Oryza sativa Os01g0769700 (Os01g0769700 protein)

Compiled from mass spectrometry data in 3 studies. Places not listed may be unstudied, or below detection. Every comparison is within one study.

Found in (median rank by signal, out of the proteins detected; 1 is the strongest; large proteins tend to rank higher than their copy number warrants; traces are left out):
- seed  no. 3400 of 6000 (1 study)
- leaf  no. 3900 of 7800 (1 study)

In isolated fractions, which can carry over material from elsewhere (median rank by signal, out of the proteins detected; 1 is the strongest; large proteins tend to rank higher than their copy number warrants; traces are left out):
- leaf sheath, plasma membrane  no. 130 of 1900 (1 study)
- etiolated seedling, plasma membrane  no. 130 of 1500 (1 study)
- shoot, extracellular vesicles  no. 1000 of 3900 (1 study)